Title: Schizosaccharomyces pombe Probable secreted beta-glucosidase PSU1 (psu1) [Q9UR09]

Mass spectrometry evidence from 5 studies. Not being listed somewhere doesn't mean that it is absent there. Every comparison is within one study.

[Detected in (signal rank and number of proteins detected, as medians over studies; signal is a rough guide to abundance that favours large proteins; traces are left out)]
* cultured cells	rank 1300 of 3000 (2 studies, 1200 to 1300)

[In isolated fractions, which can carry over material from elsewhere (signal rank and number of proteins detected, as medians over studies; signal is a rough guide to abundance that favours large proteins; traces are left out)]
* cultured cells, culture medium	rank 17 of 2800 (1 study)

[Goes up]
* thiamine (6 h, slp1 repression) vs 0 h [fission yeast p41-nmt1:slp1 cells grown in EMM]: 1.8× (n=4)
* phosphate-free medium for 8 h vs before starvation [Schizosaccharomyces pombe whole-cell lysates]: 2.2×
* phosphate-free medium for 12 h vs before starvation [Schizosaccharomyces pombe whole-cell lysates]: 2.3×
* phosphate-free medium for 24 h vs before starvation [Schizosaccharomyces pombe whole-cell lysates]: 3×
* phosphate starvation for 12 h vs phosphate-replete medium [culture medium of Schizosaccharomyces pombe cells grown in defined synthetic medium for 12 h]: 2× (n=3)